Title: Sdad1 Protein SDA1, Cricetulus griseus

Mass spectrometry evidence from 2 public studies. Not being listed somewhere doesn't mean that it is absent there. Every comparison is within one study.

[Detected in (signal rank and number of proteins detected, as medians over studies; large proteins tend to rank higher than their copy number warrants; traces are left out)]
CHO-K1GS cells | rank 1600 of 4700 (1 study)
CHO-K1 cells | rank 2900 of 5000 (2 studies, 2500 to 3200)

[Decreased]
stationary phase (168 h) vs exponential growth phase (96 h) — non-antibody-producing CHO-K1GS cells grown in shake-flask culture — 1.5× (n=4)